# Bos taurus STX5, Syntaxin-5 [Q08DB5]

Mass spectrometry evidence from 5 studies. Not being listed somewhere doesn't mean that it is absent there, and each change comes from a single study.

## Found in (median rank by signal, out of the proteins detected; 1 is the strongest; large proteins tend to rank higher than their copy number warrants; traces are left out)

  myoblasts	rank 1200 of 4800 (1 study)
  soft palate epithelial cells (Bos taurus with Foot-and-mouth disease virus)	rank 1200 of 2400 (1 study)
  cumulus cells	rank 1200 of 2100 (1 study)
  granulosa cells	rank 2400 of 4100 (1 study)
  kidney	rank 3400 of 5200 (1 study)